## Mus musculus Epithelial cell transforming sequence 2 oncogene-like (Ect2l) [A0A140LIP2]

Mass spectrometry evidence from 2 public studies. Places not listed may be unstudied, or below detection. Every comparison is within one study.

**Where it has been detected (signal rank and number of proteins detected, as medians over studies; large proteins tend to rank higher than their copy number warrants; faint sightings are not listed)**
- alveolar type 2 cells [#2500 of 3700 (1 study)]

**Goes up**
- single pre-implantation mouse embryos | mTOR inhibitor (2 days) vs normal E4.5 | 2x (n=5)
- single pre-implantation mouse embryos | mTOR inhibitor (5 days) vs normal E4.5 | 2.7x (n=4)